Title: Os02g0704800 protein (Os02g0704800), Oryza sativa

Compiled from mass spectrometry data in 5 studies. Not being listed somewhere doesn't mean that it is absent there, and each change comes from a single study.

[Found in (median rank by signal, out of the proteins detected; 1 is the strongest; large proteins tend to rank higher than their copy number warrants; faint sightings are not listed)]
  shoot (Oryza sativa with Rhizoctonia solani)  #410 of 4300 (1 study)
  shoot  #450 of 4300 (1 study)
  seedling  #460 of 4200 (1 study)
  leaf  #670 of 6200 (3 studies, 340 to 910)
  leaf (Oryza sativa with Schizotetranychus oryzae)  #330 of 510 (1 study)